## NUP205 – Nuclear pore complex protein NUP205 in Arabidopsis thaliana [F4KBW6]

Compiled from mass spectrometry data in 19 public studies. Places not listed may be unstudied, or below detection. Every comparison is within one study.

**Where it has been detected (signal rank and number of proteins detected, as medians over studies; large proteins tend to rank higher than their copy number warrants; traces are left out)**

* cultured cells [no. 1800 of 5100 (2 studies, 1400 to 2100)]
* root [no. 2500 of 6600 (5 studies, 1700 to 3200)]
* cell suspension culture [no. 2600 of 4800 (1 study)]
* mature pollen [no. 2500 of 3700 (1 study)]
* shoot [no. 3300 of 6100 (2 studies, 3000 to 3600)]
* whole plant [no. 3600 of 5500 (2 studies, 3000 to 4100)]
* seedling [no. 4000 of 6100 (3 studies, 2000 to 4100)]

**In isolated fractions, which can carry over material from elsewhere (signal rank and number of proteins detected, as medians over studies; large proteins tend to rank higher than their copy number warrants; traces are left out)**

* leaf nuclei, nuclear extract [no. 63 of 1600 (1 study)]
* inflorescence, nuclei-enriched extract [no. 250 of 3200 (1 study)]
* root, plasma membrane [no. 1400 of 4800 (1 study)]

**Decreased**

* gun1-101 clpc1 double mutant (20 days) vs wild type (11 days), in seedlings of Arabidopsis thaliana Col-0: 4.5-fold (n=3)
* nitrogen starvation vs control with nitrogen, in atg7 knockout, in Arabidopsis thaliana plants: 11-fold (n=4)
* nitrogen starvation vs control with nitrogen, in atg8 nine-gene mutant, in Arabidopsis thaliana plants: 3-fold (n=4)

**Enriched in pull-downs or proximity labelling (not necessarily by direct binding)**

* PNET1-TurboID pull-down vs wild type, in streptavidin pull-downs of biotinylated proteins from 4-day-old Arabidopsis thaliana seedlings: quantified only in PNET1-TurboID (n=2)